Title: PF3D7_0804800 (Peptidyl-prolyl cis-trans isomerase), Plasmodium falciparum

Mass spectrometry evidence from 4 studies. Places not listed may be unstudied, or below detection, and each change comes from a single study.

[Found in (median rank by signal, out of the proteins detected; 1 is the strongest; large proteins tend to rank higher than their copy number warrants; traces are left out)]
cultured cells (Plasmodium falciparum with Homo sapiens)  rank 720 of 2500 (1 study)
asexual blood stage (Plasmodium falciparum with Homo sapiens)  rank 1100 of 5900 (1 study)
cultured cells  rank 1300 of 3800 (2 studies, 1200 to 1400)
gametocytes  rank 1600 of 4300 (1 study)